## DDHD1 – DDHD domain-containing protein in Gallus gallus

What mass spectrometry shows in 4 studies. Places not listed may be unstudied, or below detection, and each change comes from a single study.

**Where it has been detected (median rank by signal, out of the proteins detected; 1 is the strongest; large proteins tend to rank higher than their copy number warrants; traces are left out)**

midbrain: no. 3100 of 5800 (1 study)
bursa of Fabricius (Gallus gallus with Reticuloendotheliosis virus): no. 3500 of 5600 (1 study)
chondrogenic micromass culture: no. 3800 of 5900 (1 study)
brain: no. 4200 of 6300 (1 study)

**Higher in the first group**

chondrogenic micromass cultures from chicken embryonic limb bud chondroprogenitor cells | day 15 vs day 1 of chondrogenic culture | 2.3x (n=3)
chondrogenic micromass cultures from chicken embryonic limb bud chondroprogenitor cells | day 6 vs day 1 of chondrogenic culture | 1.7x (n=3)